**LOC107050992, Ribonucleoprotein, PTB binding 1, Gallus gallus**

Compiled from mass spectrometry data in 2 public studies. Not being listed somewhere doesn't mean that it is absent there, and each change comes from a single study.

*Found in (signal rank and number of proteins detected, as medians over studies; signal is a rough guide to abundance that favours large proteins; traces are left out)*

* DT40 cells — no. 2100 of 4100 (1 study)

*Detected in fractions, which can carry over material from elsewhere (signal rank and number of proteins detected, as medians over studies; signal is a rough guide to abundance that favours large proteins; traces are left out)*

* DT40 cells, chromatin — no. 840 of 4200 (1 study)

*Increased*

* day 15 vs day 1 of chondrogenic culture [chondrogenic micromass cultures from chicken embryonic limb bud chondroprogenitor cells]: 2.2-fold (n=3)
* day 6 vs day 1 of chondrogenic culture [chondrogenic micromass cultures from chicken embryonic limb bud chondroprogenitor cells]: 2.9-fold (n=3)